Gallus gallus Uncharacterized protein (A0A1D5PJP2)

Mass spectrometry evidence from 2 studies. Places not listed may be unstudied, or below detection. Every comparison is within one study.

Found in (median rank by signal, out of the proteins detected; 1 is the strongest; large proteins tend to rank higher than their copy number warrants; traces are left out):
- chondrogenic micromass culture — no. 3400 of 5900 (1 study)

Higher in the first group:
- chondrogenic micromass cultures from chicken embryonic limb bud chondroprogenitor cells | day 15 vs day 1 of chondrogenic culture | 1.9-fold (n=3)
- chondrogenic micromass cultures from chicken embryonic limb bud chondroprogenitor cells | day 6 vs day 1 of chondrogenic culture | 3.3-fold (n=3)

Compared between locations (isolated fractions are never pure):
- Gallus gallus embryo cells | migrasomes (trypsin) vs cell body | 3-fold higher (n=2)